# Mus musculus Protein aurora borealis (Bora)

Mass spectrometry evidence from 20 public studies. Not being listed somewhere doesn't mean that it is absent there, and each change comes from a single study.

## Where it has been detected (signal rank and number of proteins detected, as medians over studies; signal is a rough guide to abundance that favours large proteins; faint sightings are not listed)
MII oocytes  rank 3300 of 5200 (2 studies, 3000 to 3600)
late 1-cell embryo  rank 3300 of 5200 (2 studies, 3200 to 3500)
embryonic stem cells  rank 4100 of 6500 (2 studies, 3700 to 4600)
E0771 cells  rank 4000 of 6000 (1 study)
pluripotent stem cells  rank 4500 of 7000 (1 study)
somites  rank 4900 of 7500 (1 study)
blood progenitor cells  rank 5100 of 8300 (1 study)
ML-1 cells  rank 4900 of 7100 (1 study)
anterior presomitic mesoderm  rank 5200 of 7500 (1 study)

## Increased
anti-CD40 + IL-4 (40 h) vs naive, in B cells purified from lymph nodes of adult C57BL/6 mice: quantified only in CD40 + IL-4 (n=3)
anti-IgM + anti-CD40 (40 h) vs naive, in B cells purified from lymph nodes of adult C57BL/6 mice: quantified only in IgM + CD40 (n=3)
anti-IgM + anti-CD40 + IL-4 (40 h) vs naive, in B cells purified from lymph nodes of adult C57BL/6 mice: quantified only in IgM + CD40 + IL-4 (n=3)
anti-IgM + IL-4 (40 h) vs naive, in B cells purified from lymph nodes of adult C57BL/6 mice: quantified only in IgM + IL-4 (n=3)
CD3/CD28 activation for 48 h vs non-stimulated, empty vector, in primary CD4+ T cells from mice transduced with an empty vector: 1.8× (n=4)
CD3/CD28 stimulation for 48 h vs not stimulated, Foxk1 knockout, in CD8+ T cells from wild-type mice: quantified only in KO 48 h (n=4)
24 h of epiblast-like cell induction vs untreated, in mouse embryonic stem cells (E14TG2a) differentiated towards epiblast-like cells: 1.7× (n=4)
LPS (24 h) vs untreated, in MARCKS knockout cells, in immortalized mouse macrophages with CRISPR MARCKS knockout: 3.1× (n=3)

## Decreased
Myc knockout vs control, in splenic follicular B cells from mice, sorted and activated in culture with anti-IgM and IL-4 for 24 h: quantified only in Control (n=3)
Ctu1 knockout vs control, both with 50 nM rapamycin, in mouse EPP2 pancreatic cancer cells with doxycycline-induced Cas9: 1.9× (n=5)
Elp3 knockout vs control, both with 50 nM rapamycin, in mouse EPP2 pancreatic cancer cells with doxycycline-induced Cas9: 2.2× (n=5)
50 nM rapamycin (40 h) vs DMSO in Ctu1 knockout cells, in mouse EPP2 pancreatic cancer cells with doxycycline-induced Cas9: 2× (n=5)
50 nM rapamycin (40 h) vs DMSO in Elp3 knockout cells, in mouse EPP2 pancreatic cancer cells with doxycycline-induced Cas9: 2.1× (n=5)
Slc6a6 (TauT) knockout vs wild type, in Lin-negative leukemia stem cells sorted from spleens of leukemic mice: 1.7× (n=5)

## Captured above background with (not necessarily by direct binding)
ASZ1 pull-down vs IgG control, in anti-IgG and anti-ASZ1 immunoprecipitates from adult wild-type mouse testis: quantified only in ASZ1 IP (n=2)

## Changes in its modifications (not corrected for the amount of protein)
S137 phosphorylation (Q8BS90): quizartinib (24 h) vs untreated, in mouse Ba/F3 cells expressing FLT3-ITD with the insertion in the juxtamembrane domain: 2.2× lower (n=4)
S231 phosphorylation (Q8BS90): quizartinib (24 h) vs untreated, in mouse Ba/F3 cells expressing FLT3-ITD with the insertion in the tyrosine kinase domain: 3.2× lower (n=4)
S254 phosphorylation (Q8BS90): Ybx1 shRNA knockdown vs non-targeting shRNA, in mouse Ba/F3 pro-B cells expressing JAK2 V617F: 1.9× higher (n=4)
S258 phosphorylation (Q8BS90): 72 h of epiblast-like cell induction vs untreated, in mouse embryonic stem cells (E14TG2a) differentiated towards epiblast-like cells: quantified only in 0 min (n=4)
S344 phosphorylation (Q8BS90): 72 h of epiblast-like cell induction vs untreated, in mouse embryonic stem cells (E14TG2a) differentiated towards epiblast-like cells: quantified only in 0 min (n=4)
S372 phosphorylation (UID86284): 1 Gy X-rays vs unirradiated, 4 h after irradiation, in mouse IB10 embryonic stem cells: 2.5× higher (n=6)
T346 phosphorylation (Q8BS90): Ybx1 shRNA knockdown vs non-targeting shRNA, in mouse Ba/F3 pro-B cells expressing JAK2 V617F: 2.2× higher (n=4)
T504 phosphorylation (Q8BS90): Ybx1 shRNA knockdown vs non-targeting shRNA, in mouse Ba/F3 pro-B cells expressing JAK2 V617F: 2.3× higher (n=4)